# GcrA cell cycle regulator (ZMO0407) in Zymomonas mobilis

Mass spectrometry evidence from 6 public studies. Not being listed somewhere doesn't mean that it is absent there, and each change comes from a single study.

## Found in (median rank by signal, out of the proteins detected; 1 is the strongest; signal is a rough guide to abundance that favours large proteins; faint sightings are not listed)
- cultured cells — #370 of 1500 (6 studies, 300 to 690)

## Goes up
- 25% hydrolysate vs minimal medium — Zymomonas mobilis ZM4 cultures grown anaerobically — 1.7× (n=3)
- 50% hydrolysate vs minimal medium — Zymomonas mobilis ZM4 cultures grown anaerobically — 2.5× (n=3)
- 100% hydrolysate vs minimal medium — Zymomonas mobilis ZM4 cultures grown anaerobically — 2.5× (n=3)